# PCCB – propionyl CoA carboxylase, beta polypeptide, Equus caballus [A0A5F5PGK6]

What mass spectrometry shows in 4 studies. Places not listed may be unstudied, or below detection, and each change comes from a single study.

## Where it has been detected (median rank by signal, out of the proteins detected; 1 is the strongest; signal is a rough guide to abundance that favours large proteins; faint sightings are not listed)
• right ventricle: no. 410 of 4600 (1 study)
• left ventricle: no. 390 of 3600 (2 studies, 390 to 400)
• right atrium: no. 500 of 3900 (2 studies, 490 to 520)
• left atrium: no. 470 of 3100 (3 studies, 320 to 560)
• superficial digital flexor tendon: no. 2400 of 4600 (1 study)
• deep digital flexor tendon: no. 2300 of 3900 (1 study)
• common digital extensor tendon: no. 2400 of 3800 (1 study)